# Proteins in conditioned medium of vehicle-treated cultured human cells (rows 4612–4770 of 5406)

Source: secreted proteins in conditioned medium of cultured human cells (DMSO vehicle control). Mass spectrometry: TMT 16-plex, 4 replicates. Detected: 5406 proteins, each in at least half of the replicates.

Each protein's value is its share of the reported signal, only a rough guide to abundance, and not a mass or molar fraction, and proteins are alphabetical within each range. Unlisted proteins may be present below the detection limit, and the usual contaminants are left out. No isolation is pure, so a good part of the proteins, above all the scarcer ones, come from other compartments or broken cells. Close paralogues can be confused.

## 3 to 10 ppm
gene_name,description,usual_location
ABCB7,"Iron-sulfur clusters transporter ABCB7, mitochondrial",mitochondrion
ABCD4,Lysosomal cobalamin transporter ABCD4,endoplasmic reticulum and lysosome
ABCG2,Broad substrate specificity ATP-binding cassette transporter ABCG2,cell membrane and apical cell membrane
AGAP3,"Arf-GAP with GTPase, ANK repeat and PH domain-containing protein 3",cytoplasm
AKAP13,A-kinase anchor protein 13,cytoplasm and cytosol
AKT3,RAC-gamma serine/threonine-protein kinase,nucleus and cytoplasm
AMMECR1,Nuclear protein AMMECR1,nucleus
ANKRD28,Serine/threonine-protein phosphatase 6 regulatory ankyrin repeat subunit A,nucleus and nucleoplasm
ANP32E,Acidic leucine-rich nuclear phosphoprotein 32 family member E,cytoplasm and nucleus
APH1A,Gamma-secretase subunit APH-1A,endoplasmic reticulum and Golgi
APOBEC3B,DNA dC->dU-editing enzyme APOBEC-3B,nucleus
ATE1,Arginyl-tRNA--protein transferase 1,nucleus and cytoplasm
ATOX1,Copper transport protein ATOX1,
ATP11A,Phospholipid-transporting ATPase IH,cell membrane and early endosome
ATP2C1,Calcium-transporting ATPase type 2C member 1,Golgi
ATP5PF,"ATP synthase peripheral stalk subunit F6, mitochondrial",mitochondrion
BAZ1B,Tyrosine-protein kinase BAZ1B,nucleus
BCKDHA,"2-oxoisovalerate dehydrogenase subunit alpha, mitochondrial",mitochondrion
BLTP2,Bridge-like lipid transfer protein family member 2,cell membrane and endoplasmic reticulum
BLTP3A,Bridge-like lipid transfer protein family member 3A,late endosome
BOLA2,BolA-like protein 2,cytoplasm and nucleus
BORCS6,BLOC-1-related complex subunit 6,lysosome
BUD13,BUD13 homolog,nucleus
C19orf53,Leydig cell tumor 10 kDa protein homolog,
C5orf22,UPF0489 protein C5orf22,
CCDC88A,Girdin,cell membrane and cytoplasm
CCNY,Cyclin-Y,cell membrane and nucleus
CDH1,Cadherin-1,cell junction and adherens junction
CDKN2AIPNL,CDKN2AIP N-terminal-like protein,
CEP250,Centrosome-associated protein CEP250,cytoplasm and perinuclear region
CHD2,Chromodomain-helicase-DNA-binding protein 2,nucleus
CHMP5,Charged multivesicular body protein 5,cytoplasm and cytosol
CLCC1,Chloride channel CLIC-like protein 1,endoplasmic reticulum
CLCN5,H(+)/Cl(-) exchange transporter 5,Golgi and endosome membrane
CNNM4,Metal transporter CNNM4,cell membrane
CNST,Consortin,cell membrane and Golgi
COA4,"Cytochrome c oxidase assembly factor 4 homolog, mitochondrial",mitochondrion
COL13A1,Collagen alpha-1(XIII) chain,cell membrane and postsynaptic cell membrane
COQ8A,"Atypical kinase COQ8A, mitochondrial",mitochondrion
CORO7,Coronin-7,Golgi and cytoplasmic vesicle
CRYBG3,Very large A-kinase anchor protein,
CXADR,Coxsackievirus and adenovirus receptor,cell membrane and basolateral cell membrane
CYLD,Ubiquitin carboxyl-terminal hydrolase CYLD,cytoplasm and perinuclear region
DAB2,Disabled homolog 2,cytoplasm and cytoplasmic vesicle
DAXX,Death domain-associated protein 6,cytoplasm and nucleus
DIPK2A,Divergent protein kinase domain 2A,cytoplasmic vesicle and copi-coated vesicle
DYNLT1,Dynein light chain Tctex-type 1,Golgi and cytoplasm
EFL1,Elongation factor-like GTPase 1,
EIF1AD,Probable RNA-binding protein EIF1AD,nucleus
EIF4E2,Eukaryotic translation initiation factor 4E type 2,cytoplasm and p-body
EMC4,ER membrane protein complex subunit 4,endoplasmic reticulum
ENDOG,"Endonuclease G, mitochondrial",mitochondrion
ENGASE,Cytosolic endo-beta-N-acetylglucosaminidase,cytoplasm and cytosol
EPB41L5,Band 4.1-like protein 5,cytoplasm and cell junction
EPG5,Ectopic P granules protein 5 homolog,cytoplasm and perinuclear region
FAR1,Fatty acyl-CoA reductase 1,peroxisome
FASTKD3,"FAST kinase domain-containing protein 3, mitochondrial",mitochondrion
FBXO30,F-box only protein 30,
FEM1B,Protein fem-1 homolog B,cytoplasm and nucleus
FGFR1OP2,FGFR1 oncogene partner 2,cytoplasm
FRMD5,FERM domain-containing protein 5,membrane and cell junction
GGA1,ADP-ribosylation factor-binding protein GGA1,Golgi and endosome membrane
GTF2H4,General transcription factor IIH subunit 4,nucleus
HDDC3,"Guanosine-3',5'-bis(diphosphate) 3'-pyrophosphohydrolase MESH1",
HEATR5B,HEAT repeat-containing protein 5B,cytoplasm and perinuclear region
HMGN5,High mobility group nucleosome-binding domain-containing protein 5,nucleus
IL17RA,Interleukin-17 receptor A,cell membrane and secreted
JMJD6,Bifunctional arginine demethylase and lysyl-hydroxylase JMJD6,nucleus and nucleoplasm
JUN,Transcription factor Jun,nucleus
JUND,Transcription factor JunD,nucleus
KDM2A,Lysine-specific demethylase 2A,nucleus and nucleoplasm
KHK,Ketohexokinase,
KIF20A,Kinesin-like protein KIF20A,Golgi and cytoplasm
KMT2D,Histone-lysine N-methyltransferase 2D,nucleus
LPCAT3,Lysophospholipid acyltransferase 5,endoplasmic reticulum
LRRC1,Leucine-rich repeat-containing protein 1,cytoplasm and membrane
LSM12,Protein LSM12,cytoplasm
MALT1,Mucosa-associated lymphoid tissue lymphoma translocation protein 1,cytoplasm and perinuclear region
MAZ,Myc-associated zinc finger protein,nucleus
MBOAT2,Membrane-bound glycerophospholipid O-acyltransferase 2,endoplasmic reticulum
MED20,Mediator of RNA polymerase II transcription subunit 20,nucleus
MED24,Mediator of RNA polymerase II transcription subunit 24,nucleus
MEF2D,Myocyte-specific enhancer factor 2D,nucleus
MFAP3,Microfibril-associated glycoprotein 3,cell membrane
MLYCD,"Malonyl-CoA decarboxylase, mitochondrial",cytoplasm and mitochondrion
MOCOS,Molybdenum cofactor sulfurase,
MON2,Protein MON2 homolog,early endosome membrane
MPP2,MAGUK p55 subfamily member 2,cytoplasm and cytoskeleton
MRPL54,Large ribosomal subunit protein mL54,mitochondrion
MSH3,DNA mismatch repair protein Msh3,
MTFR1L,Mitochondrial fission regulator 1-like,mitochondrion
MTMR12,Myotubularin-related protein 12,cytoplasm and sarcoplasmic reticulum
MYEF2,Myelin expression factor 2,nucleus
MZT2B,Mitotic-spindle organizing protein 2B,cytoplasm and cytoskeleton
NACC1,Nucleus accumbens-associated protein 1,nucleus and cytoplasm
NAXD,ATP-dependent (S)-NAD(P)H-hydrate dehydratase,mitochondrion
NDFIP2,NEDD4 family-interacting protein 2,endosome membrane and Golgi
NDUFAF3,NADH dehydrogenase [ubiquinone] 1 alpha subcomplex assembly factor 3,nucleus and mitochondrion
NEMP1,Nuclear envelope integral membrane protein 1,nucleus
NFIX,Nuclear factor 1 X-type,nucleus
NME7,Nucleoside diphosphate kinase homolog 7,cytoplasm and cytoskeleton
NOL6,Nucleolar protein 6,nucleus and nucleolus
NRDC,Nardilysin,mitochondrion and cell projection
NSMCE2,E3 SUMO-protein ligase NSE2,nucleus and chromosome
P3H4,Endoplasmic reticulum protein SC65,endoplasmic reticulum
PANK4,4'-phosphopantetheine phosphatase,cytoplasm
PARD6B,Partitioning defective 6 homolog beta,cytoplasm and cell membrane
PARP10,Protein mono-ADP-ribosyltransferase PARP10,nucleus and nucleolus
PGPEP1,Pyroglutamyl-peptidase 1,cytoplasm
PHIP,PH-interacting protein,nucleus
PHKB,Phosphorylase b kinase regulatory subunit beta,cell membrane
PNKD,Probable thioesterase PNKD,cell membrane and mitochondrion
PPAN,Suppressor of SWI4 1 homolog,nucleus and nucleolus
PPP2R5D,Serine/threonine-protein phosphatase 2A 56 kDa regulatory subunit delta isoform,cytoplasm and nucleus
PSMB10,Proteasome subunit beta type-10,cytoplasm and nucleus
PTCD1,"Pentatricopeptide repeat-containing protein 1, mitochondrial",mitochondrion
PTDSS1,Phosphatidylserine synthase 1,endoplasmic reticulum
RAVER1,Ribonucleoprotein PTB-binding 1,nucleus and cytoplasm
REEP6,Receptor expression-enhancing protein 6,endoplasmic reticulum and cytoplasmic vesicle
RNF11,RING finger protein 11,early endosome and recycling endosome
SCD5,Stearoyl-CoA desaturase 5,endoplasmic reticulum
SDE2,Splicing regulator SDE2,nucleus and cytoplasm
SFXN2,Sideroflexin-2,mitochondrion
SH3BP4,SH3 domain-binding protein 4,membrane and clathrin-coated pit
SHCBP1,SHC SH2 domain-binding protein 1,midbody and cytoplasm
SLC38A10,Solute carrier family 38 member 10,membrane
SLC39A11,Zinc transporter ZIP11,cell membrane and nucleus
SLC44A1,Choline transporter-like protein 1,cell membrane and mitochondrion
SMARCAD1,SWI/SNF-related matrix-associated actin-dependent regulator of chromatin subfamily A containing DEAD/H box 1,nucleus and chromosome
SMIM26,Small integral membrane protein 26,mitochondrion
SNX16,Sorting nexin-16,early endosome membrane and late endosome membrane
SP1,Transcription factor Sp1,nucleus and cytoplasm
SPOUT1,28S rRNA (uridine-N(3))-methyltransferase,cytoplasm and cytoskeleton
SREBF1,Sterol regulatory element-binding protein 1,endoplasmic reticulum and Golgi
STX10,Syntaxin-10,Golgi
SUDS3,Sin3 histone deacetylase corepressor complex component SDS3,nucleus
SYNRG,Synergin gamma,cytoplasm and Golgi
TBC1D10B,TBC1 domain family member 10B,cytoplasm and cell membrane
TIMM9,Mitochondrial import inner membrane translocase subunit Tim9,mitochondrion
TMCC3,Transmembrane and coiled-coil domain protein 3,endoplasmic reticulum
TMEM115,Transmembrane protein 115,Golgi
TMEM168,Transmembrane protein 168,nucleus
TMEM63A,Mechanosensitive cation channel TMEM63A,lysosome and early endosome membrane
TOR3A,Torsin-3A,cytoplasm and endoplasmic reticulum
TRAPPC13,Trafficking protein particle complex subunit 13,
TRIM34,E3 ubiquitin-protein ligase TRIM34,cytoplasm and mitochondrion
TRUB1,Pseudouridylate synthase TRUB1,nucleus and cytoplasm
TSPYL1,Testis-specific Y-encoded-like protein 1,nucleus and nucleolus
UBE2H,Ubiquitin-conjugating enzyme E2 H,
UBTD2,Ubiquitin domain-containing protein 2,cytoplasm
UPF3A,Regulator of nonsense transcripts 3A,nucleus and cytoplasm
UQCC1,Ubiquinol-cytochrome c reductase complex assembly factor 1,mitochondrion and cytoplasmic vesicle
USP32,Ubiquitin carboxyl-terminal hydrolase 32,Golgi
VCPIP1,Deubiquitinating protein VCPIP1,nucleus and cytoplasm
VIPAS39,Spermatogenesis-defective protein 39 homolog,cytoplasm and cytoplasmic vesicle
VPS8,Vacuolar protein sorting-associated protein 8 homolog,early endosome
WDR70,WD repeat-containing protein 70,
ZNF830,Zinc finger protein 830,nucleus and chromosome
ZZEF1,Zinc finger ZZ-type and EF-hand domain-containing protein 1,